## Nicotinamide (entries 1 to 286 of 573)

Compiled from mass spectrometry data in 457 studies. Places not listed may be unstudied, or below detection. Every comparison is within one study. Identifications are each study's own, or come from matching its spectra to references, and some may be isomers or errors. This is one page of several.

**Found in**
blood plasma (Homo sapiens) [37 studies]
liver (Mus musculus) [32 studies]
blood serum (Mus musculus) [28 studies]
blood serum (Homo sapiens) [23 studies]
blood plasma (Mus musculus) [20 studies]
heart (Mus musculus) [16 studies]
kidney (Mus musculus) [11 studies]
feces (Homo sapiens) [9 studies]
feces (Mus musculus) [9 studies]
urine (Homo sapiens) [8 studies]
brain (Mus musculus) [8 studies]
lung (Mus musculus) [8 studies]
cecal contents (Mus musculus) [8 studies]
K562 cells (Homo sapiens) [7 studies]
bone marrow-derived macrophages (Mus musculus) [6 studies]
gastrocnemius muscle (Mus musculus) [6 studies]
cerebrospinal fluid (Mus musculus) [6 studies]
hippocampus (Mus musculus) [6 studies]
liver (Rattus norvegicus) [6 studies]
cultured cells (Saccharomyces cerevisiae) [6 studies]
cultured cells (Escherichia coli) [5 studies]
liver (Homo sapiens) [5 studies]
blood (Homo sapiens) [4 studies]
red blood cells (Homo sapiens) [4 studies]
cerebrospinal fluid (Homo sapiens) [4 studies]
left ventricle (Homo sapiens) [4 studies]
hippocampus (Rattus norvegicus) [4 studies]
skeletal muscle (Bos taurus) [3 studies]
retina (Mus musculus) [3 studies]
urine (Mus musculus) [3 studies]
skeletal muscle (Mus musculus) [3 studies]
spleen (Mus musculus) [3 studies]
cortex (Mus musculus) [3 studies]
heart (Rattus norvegicus) [3 studies]
blood plasma (Rattus norvegicus) [3 studies]
feces (microbial community with Mus musculus) [3 studies]
uterine fluid (Bos taurus) [2 studies]
blood serum (Canis lupus familiaris) [2 studies]
larva (Danio rerio) [2 studies]
liver (Danio rerio) [2 studies]
whole body (Drosophila melanogaster) [2 studies]
head (Drosophila melanogaster) [2 studies]
cultured cells (Fusobacterium nucleatum) [2 studies]
breast cancer cell lines (Homo sapiens) [2 studies]
kidney cancer cell lines (Homo sapiens) [2 studies]
liver cancer cell lines (Homo sapiens) [2 studies]
prostate cancer cell lines (Homo sapiens) [2 studies]
MDA-MB-231 cells (Homo sapiens) [2 studies]
MDA-MB-468 cells (Homo sapiens) [2 studies]
AML cell lines (Homo sapiens) [2 studies]
induced neurons (Homo sapiens) [2 studies]
breast milk (Homo sapiens) [2 studies]
multiple myeloma cells (Homo sapiens) [2 studies]
platelets (Homo sapiens) [2 studies]
MCF7 cells (Homo sapiens) [2 studies]
A375 cells (Homo sapiens) [2 studies]
right ventricle (Homo sapiens) [2 studies]
A549 cells (Homo sapiens) [2 studies]
cerebellum (Homo sapiens) [2 studies]
HEK293 cells (Homo sapiens) [2 studies]
SEM cells (Homo sapiens) [2 studies]
tumor interstitial fluid (Mus musculus) [2 studies]
brown adipose tissue (Mus musculus) [2 studies]
placenta (Mus musculus) [2 studies]
blood (Mus musculus) [2 studies]
quadriceps muscle (Mus musculus) [2 studies]
small intestine contents (Mus musculus) [2 studies]
cecal contents (Mus musculus with Clostridium sporogenes) [2 studies]
feces (Mus musculus with Clostridium sporogenes) [2 studies]
urine (Mus musculus with Clostridium sporogenes) [2 studies]
peritoneal macrophages (Mus musculus) [2 studies]
cecum (Mus musculus) [2 studies]
cerebral cortex (Mus musculus) [2 studies]
CD8+ T cells (Mus musculus) [2 studies]
frontal cortex (Mus musculus) [2 studies]
blood serum (Rattus norvegicus) [2 studies]
hypothalamus (Rattus norvegicus) [2 studies]
brain (Rattus norvegicus) [2 studies]
right ventricle (Rattus norvegicus) [2 studies]
lung (Rattus norvegicus) [2 studies]
cultured cells (Salmonella enterica) [2 studies]
cultured cells (Streptococcus mutans) [2 studies]
feces (microbial community with Homo sapiens) [2 studies]
cultured cells (Acinetobacter johnsonii) [1 study]
cultured cells (Acinetobacter radioresistens) [1 study]
mushroom (Agaricus subrufescens) [1 study]
several tissues (Allium macrostemon) [1 study]
edible part (Allium sativum) [1 study]
bulb (Allium sativum) [1 study]
whole animal (Aphaenogaster picea) [1 study]
whole plant (Arabidopsis thaliana) [1 study]
inflorescence (Arabidopsis thaliana) [1 study]
leaf (Arabidopsis thaliana) [1 study]
root (Arabidopsis thaliana) [1 study]
cultured cells (Auxenochlorella protothecoides) [1 study]
cultured cells (Bacteria) [1 study]
plant tissue (Bletilla striata) [1 study]
muscle (Bos taurus) [1 study]
blood plasma (Bos taurus) [1 study]
whole animal (Caenorhabditis elegans) [1 study]
L1 larva (Caenorhabditis elegans) [1 study]
cultured cells (Candida albicans) [1 study]
duodenum (Canis lupus familiaris) [1 study]
ileum (Canis lupus familiaris) [1 study]
rectum (Canis lupus familiaris) [1 study]
MDCK cells (Canis lupus familiaris) [1 study]
blood plasma (Capra hircus) [1 study]
milk (Capra hircus) [1 study]
rumen liquid (Capreolus pygargus) [1 study]
protonema (Ceratodon purpureus) [1 study]
rumen liquid (Cervus nippon) [1 study]
hemolymph (Cherax tenuimanus) [1 study]
edible part (Cicer arietinum) [1 study]
mother bulb (Corydalis yanhusuo) [1 study]
son bulb (Corydalis yanhusuo) [1 study]
embryo (Danio rerio) [1 study]
brain (Danio rerio) [1 study]
eye (Danio rerio) [1 study]
fin (Danio rerio) [1 study]
heart (Danio rerio) [1 study]
intestine (Danio rerio) [1 study]
muscle (Danio rerio) [1 study]
blood serum (Danio rerio) [1 study]
whole body (Drosophila pseudoobscura) [1 study]
whole body (Drosophila sechellia) [1 study]
whole body (Drosophila simulans) [1 study]
fruit (Eriobotrya japonica) [1 study]
edible part (Fragaria x ananassa) [1 study]
fruit (Fragaria x ananassa) [1 study]
plant tissue (Ginkgo biloba) [1 study]
edible part (Glycine max) [1 study]
cultured cells (Haemophilus influenzae) [1 study]
latex (Hevea brasiliensis) [1 study]
autonomic ganglia cancer cell lines (Homo sapiens) [1 study]
biliary tract cancer cell lines (Homo sapiens) [1 study]
bone cancer cell lines (Homo sapiens) [1 study]
central nervous system cancer cell lines (Homo sapiens) [1 study]
endometrium cancer cell lines (Homo sapiens) [1 study]
haematopoietic and lymphoid cancer cell lines (Homo sapiens) [1 study]
large intestine cancer cell lines (Homo sapiens) [1 study]
lung cancer cell lines (Homo sapiens) [1 study]
esophagus cancer cell lines (Homo sapiens) [1 study]
ovary cancer cell lines (Homo sapiens) [1 study]
pancreas cancer cell lines (Homo sapiens) [1 study]
pleura cancer cell lines (Homo sapiens) [1 study]
salivary gland cancer cell lines (Homo sapiens) [1 study]
skin cancer cell lines (Homo sapiens) [1 study]
soft tissue cancer cell lines (Homo sapiens) [1 study]
stomach cancer cell lines (Homo sapiens) [1 study]
thyroid cancer cells (Homo sapiens) [1 study]
upper aerodigestive tract cancer cell lines (Homo sapiens) [1 study]
urinary tract cancer cells (Homo sapiens) [1 study]
PLC cells (Homo sapiens) [1 study]
tibia (Homo sapiens) [1 study]
peripheral blood myeloid cells (Homo sapiens) [1 study]
tumor-infiltrating myeloid cells (Homo sapiens) [1 study]
SNU-668 cells (Homo sapiens) [1 study]
milk (Homo sapiens) [1 study]
pancreas (Homo sapiens) [1 study]
SKOV3IP1 cells (Homo sapiens) [1 study]
scalp (Homo sapiens) [1 study]
Jurkat cells (Homo sapiens) [1 study]
glioblastoma stem cells (Homo sapiens) [1 study]
iPSC-derived neurons (Homo sapiens) [1 study]
keratinocytes (Homo sapiens) [1 study]
melanoma cells (Homo sapiens) [1 study]
BeWo cells (Homo sapiens) [1 study]
pluripotent stem cells (Homo sapiens) [1 study]
prostate (Homo sapiens) [1 study]
pancreatic cyst fluid (Homo sapiens) [1 study]
muscle (Homo sapiens) [1 study]
HT-29 cells (Homo sapiens) [1 study]
PC-3 cells (Homo sapiens) [1 study]
B-cell ALL cell lines (Homo sapiens) [1 study]
B-cell lymphoma cell lines (Homo sapiens) [1 study]
CML cell lines (Homo sapiens) [1 study]
Ewing sarcoma cell lines (Homo sapiens) [1 study]
T-cell ALL cell lines (Homo sapiens) [1 study]
T-cell lymphoma cell lines (Homo sapiens) [1 study]
bile duct cancer cell lines (Homo sapiens) [1 study]
chondrosarcoma cell lines (Homo sapiens) [1 study]
colorectal cancer cell lines (Homo sapiens) [1 study]
endometrial cancer cell lines (Homo sapiens) [1 study]
esophageal cancer cell lines (Homo sapiens) [1 study]
giant cell tumor cells (Homo sapiens) [1 study]
glioma cells (Homo sapiens) [1 study]
other leukemia cell lines (Homo sapiens) [1 study]
NSCLC cell lines (Homo sapiens) [1 study]
small cell lung cancer cells (Homo sapiens) [1 study]
Burkitt lymphoma cell lines (Homo sapiens) [1 study]
diffuse large B-cell lymphoma cell lines (Homo sapiens) [1 study]
Hodgkin lymphoma cell lines (Homo sapiens) [1 study]
medulloblastoma cell lines (Homo sapiens) [1 study]
melanoma cell lines (Homo sapiens) [1 study]
mesothelioma cell lines (Homo sapiens) [1 study]
neuroblastoma cell lines (Homo sapiens) [1 study]
osteosarcoma cell lines (Homo sapiens) [1 study]
ovarian cancer cell lines (Homo sapiens) [1 study]
pancreatic cancer cell lines (Homo sapiens) [1 study]
blood serum (Homo sapiens with Plasmodium falciparum) [1 study]
fibroblasts (Homo sapiens) [1 study]
OVCAR-8 cells (Homo sapiens) [1 study]
NCI/ADR-RES cells (Homo sapiens) [1 study]
jejunum lumen (Homo sapiens) [1 study]
8988T cells (Homo sapiens) [1 study]
blood platelets (Homo sapiens) [1 study]
HOG cells (Homo sapiens) [1 study]
midbrain organoids (Homo sapiens) [1 study]
neutrophils (Homo sapiens) [1 study]
thyroid (Homo sapiens) [1 study]
hPSC-derived Schwann cells (Homo sapiens) [1 study]
fallopian tube epithelial cells (Homo sapiens) [1 study]
ovarian cancer cells (Homo sapiens) [1 study]
UOK262 cells (Homo sapiens) [1 study]
A549 cells (Homo sapiens with Rickettsia parkeri) [1 study]
amniotic fluid (Homo sapiens) [1 study]
inferior temporal gyrus (Homo sapiens) [1 study]
prostate tumor xenograft (Homo sapiens with Mus musculus) [1 study]
peripheral blood mononuclear cells (Homo sapiens) [1 study]
tumor-associated myeloid cells (Homo sapiens) [1 study]
esophagus (Homo sapiens) [1 study]
rectal tumor (Homo sapiens) [1 study]
KURAMOCHI cells (Homo sapiens) [1 study]
CD8 CAR-T cells (Homo sapiens) [1 study]
primary tumor (Homo sapiens) [1 study]
metastatic tumor (Homo sapiens) [1 study]
glioblastoma cells (Homo sapiens) [1 study]
JHOC-5 cells (Homo sapiens) [1 study]
BT-474 cells (Homo sapiens) [1 study]
U2OS cells (Homo sapiens) [1 study]
CAL-120 cells (Homo sapiens) [1 study]
HCC1806 cells (Homo sapiens) [1 study]
Hs 578T cells (Homo sapiens) [1 study]
SUM159PT cells (Homo sapiens) [1 study]
pulmonary artery smooth muscle cells (Homo sapiens) [1 study]
MDA-MB-453 cells (Homo sapiens) [1 study]
HT-1080 cells (Homo sapiens) [1 study]
T cells (Homo sapiens) [1 study]
MIA PaCa-2 cells (Homo sapiens) [1 study]
iPSC-derived microglia (Homo sapiens) [1 study]
CAR-T cells (Homo sapiens) [1 study]
saliva (Homo sapiens) [1 study]
vitreous humor (Homo sapiens) [1 study]
A375-VR cells (Homo sapiens) [1 study]
HEK293T cells (Homo sapiens) [1 study]
natural killer cells (Homo sapiens) [1 study]
IMR-90 cells (Homo sapiens) [1 study]
A-498 cells (Homo sapiens) [1 study]
UMRC-2 cells (Homo sapiens) [1 study]
UMRC-6 cells (Homo sapiens) [1 study]
clear cell renal cell carcinoma (Homo sapiens) [1 study]
kidney (Homo sapiens) [1 study]
right atrium (Homo sapiens) [1 study]
cerebral cortex (Homo sapiens) [1 study]
lymphoblastoid cell lines (Homo sapiens) [1 study]
neural progenitor cells (Homo sapiens) [1 study]
iPSC-derived neural progenitor cells (Homo sapiens) [1 study]
iPSC-derived forebrain neurons (Homo sapiens) [1 study]
143B cells (Homo sapiens) [1 study]
143B cells (Homo sapiens with Saccharomyces cerevisiae) [1 study]
NALM-6 cells (Homo sapiens) [1 study]
REH cells (Homo sapiens) [1 study]
SEM cells from CNS (Homo sapiens) [1 study]
glioma stem cells (Homo sapiens) [1 study]
pyloric caeca (Kyphosus cinerascens) [1 study]
pyloric caeca (Kyphosus hawaiiensis) [1 study]
pyloric caeca (Kyphosus vaigiensis) [1 study]
leaf (Lactuca sativa) [1 study]
liver (Macaca fascicularis) [1 study]
hepatic portal vein serum (Macaca fascicularis) [1 study]
edible part (Malus domestica) [1 study]
fruit (Malus domestica) [1 study]
ground meat (Meleagris gallopavo) [1 study]
brain (Mesocricetus auratus) [1 study]
cecal contents (Mesocricetus auratus) [1 study]
juvenile (Metacarcinus magister) [1 study]
gut (Mus musculus) [1 study]
eye organoids (Mus musculus) [1 study]
bone marrow (Mus musculus) [1 study]
small intestinal content (Mus musculus) [1 study]
hindbrain (Mus musculus) [1 study]
induced pluripotent stem cells (Mus musculus) [1 study]
embryonic stem cells (Mus musculus) [1 study]
feces (Mus musculus with Bacteroides acidifaciens) [1 study]
feces (Mus musculus with Clostridia) [1 study]
feces (Mus musculus with Escherichia coli) [1 study]